## HNRNPA1 Heterogeneous nuclear ribonucleoprotein A1 in Sus scrofa

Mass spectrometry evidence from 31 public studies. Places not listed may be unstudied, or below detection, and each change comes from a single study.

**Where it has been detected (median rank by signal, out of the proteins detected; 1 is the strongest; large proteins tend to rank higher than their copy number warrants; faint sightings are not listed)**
- pancreatic ductal organoids; no. 60 of 8300 (1 study)
- peripheral blood mononuclear cells; no. 37 of 2800 (1 study)
- ileum; no. 51 of 3300 (1 study)
- cecum; no. 70 of 3500 (1 study)
- IPEC-J2 cells (Sus scrofa with Salmonella enterica); no. 63 of 2100 (1 study)
- IPEC-J2 cells; no. 67 of 2000 (1 study)
- airway leukocytes; no. 80 of 2400 (1 study)
- stomach pylorus; no. 110 of 3000 (1 study)
- endometrium; no. 160 of 5100 (1 study)
- lung; no. 150 of 4200 (2 studies, 110 to 180)
- granulosa cells; no. 140 of 3700 (2 studies, 46 to 230)
- jejunum (Sus scrofa domesticus with Porcine epidemic diarrhea virus); no. 83 of 1300 (1 study)
- glomerulus; no. 100 of 1400 (1 study)
- distal colon; no. 160 of 3200 (1 study)
- stomach fundus; no. 140 of 2400 (1 study)
- proximal colon; no. 180 of 3500 (1 study)
- jejunum; no. 130 of 1300 (1 study)
- longissimus dorsi muscle; no. 270 of 5100 (1 study)
- pancreas; no. 310 of 6500 (2 studies, 230 to 380)
- lung; no. 280 of 4600 (1 study)
- duodenum; no. 250 of 3500 (1 study)
- lung lower lobe; no. 250 of 3200 (1 study)
- lung upper lobe; no. 240 of 2900 (1 study)
- breast; no. 230 of 2200 (1 study)
- artery; no. 250 of 2100 (1 study)
- pituitary gland; no. 470 of 6400 (1 study)
- small intestine submucosa; no. 220 of 1300 (1 study)
- anterior pituitary cells; no. 530 of 6400 (1 study)
- kidney; no. 460 of 3300 (1 study)
- jejunum; no. 490 of 3500 (1 study)
- liver; no. 530 of 3700 (2 studies, 190 to 880)
- articular cartilage; no. 280 of 520 (1 study)
- cerebral cortex; no. 860 of 4600 (1 study)
- skeletal muscle; no. 760 of 3000 (1 study)
- heart; no. 820 of 2400 (1 study)
- heart left ventricle; no. 950 of 2400 (2 studies, 420 to 1500)
- vocal fold; no. 770 of 1600 (1 study)
- caudate nucleus; no. 1500 of 5100 (1 study)

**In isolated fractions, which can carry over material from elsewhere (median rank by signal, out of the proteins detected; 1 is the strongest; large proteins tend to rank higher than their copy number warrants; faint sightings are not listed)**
- artery, decellularized extracellular matrix; no. 160 of 2400 (1 study)
- breast, decellularized extracellular matrix; no. 160 of 1300 (1 study)
- kidney, cytosol; no. 380 of 1600 (1 study)
- liver, microsomes; no. 400 of 1600 (1 study)

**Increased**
- Duchenne muscular dystrophy model (DMD exon 52 deletion) vs wild type — skeletal muscle (tibialis cranialis) of 3.5-month-old pigs — 1.6× (n=3)

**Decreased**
- 6 months vs 0 months old, large-body Lijiang pigs — longissimus dorsi muscle of large-body Lijiang pigs — 3× (n=3)
- 6 months vs 0 months old, small-body Lijiang pigs — longissimus dorsi muscle of small-body Lijiang pigs — 2.3× (n=3)